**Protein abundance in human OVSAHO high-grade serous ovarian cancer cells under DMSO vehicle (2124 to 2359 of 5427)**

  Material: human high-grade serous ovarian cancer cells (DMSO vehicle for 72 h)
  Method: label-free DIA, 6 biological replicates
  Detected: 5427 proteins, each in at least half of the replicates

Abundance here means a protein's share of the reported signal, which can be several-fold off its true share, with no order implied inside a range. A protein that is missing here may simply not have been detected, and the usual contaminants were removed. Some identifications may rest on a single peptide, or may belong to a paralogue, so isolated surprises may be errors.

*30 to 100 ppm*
ACBD7 (Acyl-CoA-binding domain-containing protein 7); ACLY (ATP-citrate synthase); ACOT9 (Acyl-coenzyme A thioesterase 9, mitochondrial); ACSF2 (Medium-chain acyl-CoA ligase ACSF2, mitochondrial); AKAP1 (A-kinase anchor protein 1, mitochondrial); ALDH5A1 (Succinate-semialdehyde dehydrogenase, mitochondrial); AP1S1 (AP-1 complex subunit sigma-1A); APIP (Methylthioribulose-1-phosphate dehydratase); ATG3 (Ubiquitin-like-conjugating enzyme ATG3); ATP6V1A (V-type proton ATPase catalytic subunit A); ATP6V1D (V-type proton ATPase subunit D); ATP6V1F (V-type proton ATPase subunit F); ATXN7L3B (Ataxin-7-like protein 3B); BABAM1 (BRISC and BRCA1-A complex member 1); BCL2L1 (Bcl-2-like protein 1); BIRC6 (Dual E2 ubiquitin-conjugating enzyme/E3 ubiquitin-protein ligase BIRC6); BUD31 (Protein BUD31 homolog); CAD (Multifunctional protein CAD); CASP3 (Caspase-3); CBLL1 (E3 ubiquitin-protein ligase Hakai); CCDC12 (Coiled-coil domain-containing protein 12); CCNK (Cyclin-K); CDC45 (Cell division control protein 45 homolog); CDK2AP1 (Cyclin-dependent kinase 2-associated protein 1); CEP55 (Centrosomal protein of 55 kDa); CHERP (Calcium homeostasis endoplasmic reticulum protein); CHMP2B (Charged multivesicular body protein 2b); CKS1B (Cyclin-dependent kinases regulatory subunit 1).
CMAS (N-acylneuraminate cytidylyltransferase); COA7 (Cytochrome c oxidase assembly factor 7); COL14A1 (Collagen alpha-1(XIV) chain); COPS3 (COP9 signalosome complex subunit 3); CPOX (Oxygen-dependent coproporphyrinogen-III oxidase, mitochondrial); CPSF2 (Cleavage and polyadenylation specificity factor subunit 2); CPT2 (Carnitine O-palmitoyltransferase 2, mitochondrial); CTNNA2 (Catenin alpha-2); CUL4B (Cullin-4B); DAP (Death-associated protein 1); DAP3 (Small ribosomal subunit protein mS29); DCAKD (Dephospho-CoA kinase domain-containing protein); DCTN6 (Dynactin subunit 6); DDAH1 (N(G),N(G)-dimethylarginine dimethylaminohydrolase 1); DDI2 (Protein DDI1 homolog 2); DDX19A (ATP-dependent RNA helicase DDX19A); DDX28 (Probable ATP-dependent RNA helicase DDX28); DHPS (Deoxyhypusine synthase); DHX30 (ATP-dependent RNA helicase DHX30); DLG1 (Disks large homolog 1); DNAJC7 (DnaJ homolog subfamily C member 7); DPF2 (Zinc finger protein ubi-d4); ECPAS (Proteasome adapter and scaffold protein ECM29); EGLN1 (Egl nine homolog 1); ELP1 (Elongator complex protein 1); EMC4 (ER membrane protein complex subunit 4); ERLIN1 (Erlin-1); ERMP1 (Endoplasmic reticulum metallopeptidase 1).
EVA1A (Protein eva-1 homolog A); EXOC4 (Exocyst complex component 4); FAM98A (Protein FAM98A); FBH1 (F-box DNA helicase 1); FDX1 (Adrenodoxin, mitochondrial); FIP1L1 (Pre-mRNA 3'-end-processing factor FIP1); FKBP9 (Peptidyl-prolyl cis-trans isomerase FKBP9); FNBP1 (Formin-binding protein 1); FOXK1 (Forkhead box protein K1); GAPVD1 (GTPase-activating protein and VPS9 domain-containing protein 1); GATAD2B (Transcriptional repressor p66-beta); GEMIN5 (Gem-associated protein 5); GGT7 (Glutathione hydrolase 7); GLYR1 (Cytokine-like nuclear factor N-PAC); GMDS (GDP-mannose 4,6 dehydratase); GMPPB (Mannose-1-phosphate guanylyltransferase catalytic subunit beta); GNAS (Guanine nucleotide-binding protein G(s) subunit alpha isoforms XLas); GOLGB1 (Golgin subfamily B member 1); GPAA1 (GPI-anchor transamidase component GPAA1); GRPEL2 (GrpE protein homolog 2, mitochondrial); GTSF1 (Gametocyte-specific factor 1); GUSB (Beta-glucuronidase); H3BN98 (40S ribosomal protein S15a); HAGH (Hydroxyacylglutathione hydrolase, mitochondrial); HGS (Hepatocyte growth factor-regulated tyrosine kinase substrate); HPCAL1 (Hippocalcin-like protein 1); HSDL2 (Hydroxysteroid dehydrogenase-like protein 2); HSF1 (Heat shock factor protein 1).
HYPK (Huntingtin-interacting protein K); IDI1 (Isopentenyl-diphosphate Delta-isomerase 1); IGFBP4 (Insulin-like growth factor-binding protein 4); IMP3 (U3 small nucleolar ribonucleoprotein protein IMP3); IMUP (Immortalization up-regulated protein); ITGA3 (Integrin alpha-3); ITPK1 (Inositol-tetrakisphosphate 1-kinase); JTB (Protein JTB); KIF2C (Kinesin-like protein KIF2C); KPNA4 (Importin subunit alpha-3); LAGE3 (EKC/KEOPS complex subunit LAGE3); LAS1L (Ribosomal biogenesis protein LAS1L); LCLAT1 (Lysocardiolipin acyltransferase 1); LPIN3 (Phosphatidate phosphatase LPIN3); LRRC40 (Leucine-rich repeat-containing protein 40); LSM12 (Protein LSM12); LSM2 (U6 snRNA-associated Sm-like protein LSm2); LSR (Lipolysis-stimulated lipoprotein receptor); MAPK3 (Mitogen-activated protein kinase 3); MCCC1 (Methylcrotonoyl-CoA carboxylase subunit alpha, mitochondrial); MCM2 (DNA replication licensing factor MCM2); MEST (Mesoderm-specific transcript homolog protein); MGMT (Methylated-DNA--protein-cysteine methyltransferase); MICOS10 (MICOS complex subunit MIC10); MMP24OS (Protein MMP24OS); MRGBP (MRG/MORF4L-binding protein); MRPL2 (Large ribosomal subunit protein uL2m); MRPL34 (Large ribosomal subunit protein bL34m).
MRPS34 (Small ribosomal subunit protein mS34); MSH6 (DNA mismatch repair protein Msh6); MTX2 (Metaxin-2); MYLK (Myosin light chain kinase, smooth muscle); NCAPG (Condensin complex subunit 3); NDUFA13 (NADH dehydrogenase [ubiquinone] 1 alpha subcomplex subunit 13); NDUFAF4 (NADH dehydrogenase [ubiquinone] 1 alpha subcomplex assembly factor 4); NEDD9 (Enhancer of filamentation 1); NELFB (Negative elongation factor B); NGDN (Neuroguidin); NHLRC2 (NHL repeat-containing protein 2); NIFK (MKI67 FHA domain-interacting nucleolar phosphoprotein); NIPSNAP1 (Protein NipSnap homolog 1); NPLOC4 (Nuclear protein localization protein 4 homolog); NR2C2AP (Nuclear receptor 2C2-associated protein); NSF (Vesicle-fusing ATPase); NSFL1C (NSFL1 cofactor p47); NUDT16 (U8 snoRNA-decapping enzyme); NUDT19 (Acyl-coenzyme A diphosphatase NUDT19); NUP153 (Nuclear pore complex protein Nup153); NUP50 (Nuclear pore complex protein Nup50); NUP88 (Nuclear pore complex protein Nup88); NUP98 (Nuclear pore complex protein Nup98-Nup96); P4HA2 (Prolyl 4-hydroxylase subunit alpha-2); PACS1 (Phosphofurin acidic cluster sorting protein 1); PAF1 (RNA polymerase II-associated factor 1 homolog); PALD1 (Paladin); PARN (Poly(A)-specific ribonuclease PARN).
PBK (Lymphokine-activated killer T-cell-originated protein kinase); PBX1 (Pre-B-cell leukemia transcription factor 1); PCK2 (Phosphoenolpyruvate carboxykinase [GTP], mitochondrial); PDE12 (2',5'-phosphodiesterase 12); PEF1 (Peflin); PFAS (Phosphoribosylformylglycinamidine synthase); PHF5A (PHD finger-like domain-containing protein 5A); PHF6 (PHD finger protein 6); PHIP (PH-interacting protein); PICALM (Phosphatidylinositol-binding clathrin assembly protein); PIH1D1 (PIH1 domain-containing protein 1); PLAA (Phospholipase A-2-activating protein); PLXNA2 (Plexin-A2); PMVK (Phosphomevalonate kinase); POFUT1 (GDP-fucose protein O-fucosyltransferase 1); POGZ (Pogo transposable element with ZNF domain); POLR2A (DNA-directed RNA polymerase II subunit RPB1); POLR2C (DNA-directed RNA polymerase II subunit RPB3); PPIH (Peptidyl-prolyl cis-trans isomerase H); PPP1CB (Serine/threonine-protein phosphatase PP1-beta catalytic subunit); PPP1R18 (Phostensin); PPP1R2 (Protein phosphatase inhibitor 2); PPP3CB (Serine/threonine-protein phosphatase 2B catalytic subunit beta isoform); PRKCD (Protein kinase C delta type); PRPSAP2 (Phosphoribosyl pyrophosphate synthase-associated protein 2); PSMD12 (26S proteasome non-ATPase regulatory subunit 12); PTPN11 (Tyrosine-protein phosphatase non-receptor type 11); PYCR3 (Pyrroline-5-carboxylate reductase 3).
QKI (KH domain-containing RNA-binding protein QKI); RAB21 (Ras-related protein Rab-21); RAB24 (Ras-related protein Rab-24); RAB5A (Ras-related protein Rab-5A); RAB6B (Ras-related protein Rab-6B); RAD21 (Double-strand-break repair protein rad21 homolog); RAP1A (Ras-related protein Rap-1A); RAP1GDS1 (Rap1 GTPase-GDP dissociation stimulator 1); RBM12 (RNA-binding protein 12); REXO2 (Oligoribonuclease, mitochondrial); RPA1 (Replication protein A 70 kDa DNA-binding subunit); RPA3 (Replication protein A 14 kDa subunit); RPF1 (Ribosome production factor 1); RPL7L1 (Ribosomal protein uL30-like); RPS6KA1 (Ribosomal protein S6 kinase alpha-1); RRM2 (Ribonucleoside-diphosphate reductase subunit M2); SAMD4B (Protein Smaug homolog 2); SARS2 (Serine--tRNA ligase, mitochondrial); SCFD1 (Sec1 family domain-containing protein 1); SERPINF1 (Pigment epithelium-derived factor); SF3B5 (Splicing factor 3B subunit 5); SH3KBP1 (SH3 domain-containing kinase-binding protein 1); SIRT5 (NAD-dependent protein deacylase sirtuin-5, mitochondrial); SLC35B2 (Adenosine 3'-phospho 5'-phosphosulfate transporter 1); SLU7 (Pre-mRNA-splicing factor SLU7); SMNDC1 (Survival of motor neuron-related-splicing factor 30); SNW1 (SNW domain-containing protein 1); SORCS2 (VPS10 domain-containing receptor SorCS2).
SP1 (Transcription factor Sp1); SPATS2 (Spermatogenesis-associated serine-rich protein 2); SRPRA (Signal recognition particle receptor subunit alpha); SRRM1 (Serine/arginine repetitive matrix protein 1); SSR3 (Translocon-associated protein subunit gamma); STAM (Signal transducing adapter molecule 1); STT3A (Dolichyl-diphosphooligosaccharide--protein glycosyltransferase subunit STT3A); STT3B (Dolichyl-diphosphooligosaccharide--protein glycosyltransferase subunit STT3B); SULT1A1 (Sulfotransferase 1A1); SUMF2 (Inactive C-alpha-formylglycine-generating enzyme 2); SURF6 (Surfeit locus protein 6); TBC1D9B (TBC1 domain family member 9B); TBCC (Tubulin-specific chaperone C); THUMPD3 (tRNA (guanine(6)-N(2))-methyltransferase THUMP3); TIPRL (TIP41-like protein); TMEM160 (Transmembrane protein 160); TMEM245 (Transmembrane protein 245); TMEM33 (Transmembrane protein 33); TNFAIP2 (Tumor necrosis factor alpha-induced protein 2); TPD52L1 (Tumor protein D53); TRIOBP (TRIO and F-actin-binding protein); TTC4 (Tetratricopeptide repeat protein 4); TXN2 (Thioredoxin, mitochondrial); UBE2B (Ubiquitin-conjugating enzyme E2 B); UBE2C (Ubiquitin-conjugating enzyme E2 C); UBE2O ((E3-independent) E2 ubiquitin-conjugating enzyme); UBLCP1 (Ubiquitin-like domain-containing CTD phosphatase 1); USE1 (Vesicle transport protein USE1).
UTP18 (U3 small nucleolar RNA-associated protein 18 homolog); VASN (Vasorin); VPS4B (Vacuolar protein sorting-associated protein 4B); WDR18 (WD repeat-containing protein 18); WDR37 (WD repeat-containing protein 37); WDR5 (WD repeat-containing protein 5); XPO5 (Exportin-5); YME1L1 (ATP-dependent zinc metalloprotease YME1L1); ZC3H14 (Zinc finger CCCH domain-containing protein 14); ZFP91 (E3 ubiquitin-protein ligase ZFP91); ZHX2 (Zinc fingers and homeoboxes protein 2); ZMPSTE24 (CAAX prenyl protease 1 homolog).